# CARS – CARS protein in Bos taurus

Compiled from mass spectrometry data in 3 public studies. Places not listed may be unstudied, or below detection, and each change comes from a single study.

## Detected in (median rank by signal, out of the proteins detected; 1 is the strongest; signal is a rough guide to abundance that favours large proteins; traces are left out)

- MDBK cells | #420 of 3100 (1 study)
- MDBK cells (Bos taurus with Caprine alphaherpesvirus 1) | #480 of 3100 (1 study)
- testis | #1600 of 4400 (1 study)
- anterior pituitary | #1700 of 3800 (1 study)